**Peptidase A1 domain-containing protein (asp-14) in Caenorhabditis elegans**

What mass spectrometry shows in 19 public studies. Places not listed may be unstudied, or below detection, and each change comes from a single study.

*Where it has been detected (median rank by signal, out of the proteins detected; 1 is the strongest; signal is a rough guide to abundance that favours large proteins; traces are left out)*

* whole body; #710 of 5100 (5 studies, 350 to 2000)
* larva; #940 of 3300 (1 study)
* young adult; #1400 of 5200 (2 studies, 900 to 1900)
* whole organism; #1400 of 5100 (3 studies, 1400 to 2200)
* whole animal; #1500 of 5000 (3 studies, 990 to 2400)
* whole worm; #830 of 1400 (1 study)
* intestine; #1200 of 2100 (1 study)
* adult worm; #1300 of 2100 (1 study)

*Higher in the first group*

* whole daf-2(e1370) mutant Caenorhabditis elegans larvae | L3 larvae (exiting dauer) vs dauer larvae | quantified only in L3 larva (n=3)
* whole adult C. elegans worms | day 5 vs day 1 of adulthood, wild type | 1.7× (n=4)
* whole adult C. elegans worms | daf-2(e1370) vs wild type, both at day 15 of adulthood | 2.5× (n=4)
* whole adult Caenorhabditis elegans npr-8 mutant worms | Pseudomonas aeruginosa PA14 infection vs E. coli OP50 in npr-8 mutant worms | quantified only in npr-8 PA14 (n=5)
* young adult Caenorhabditis elegans worms | vhl-1(ok161) mutant vs wild type | 13× (n=3)

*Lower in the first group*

* insoluble protein aggregates from Caenorhabditis elegans | day 6 vs day 0, wild type | 3.1× (n=3)
* whole Caenorhabditis elegans worms | ufd-3 mutant vs wild type | 5.8× (n=3)
* whole adult C. elegans worms | day 15 vs day 1 of adulthood, wild type | 2.9× (n=4)
* whole adult Caenorhabditis elegans worms fed E. coli HT115 | ncl-1 RNAi vs control RNAi at adult day 2 | 2.5× (n=5)
* whole adult Caenorhabditis elegans worms fed E. coli HT115 | adult day 12 vs adult day 2, both control RNAi | 2.2× (n=5)

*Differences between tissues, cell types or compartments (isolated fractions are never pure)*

* Caenorhabditis elegans | gonad vs intestine, tissue pooled from five worms | 42× lower (n=4)
* Caenorhabditis elegans | gonad vs intestine | 44× lower (n=3)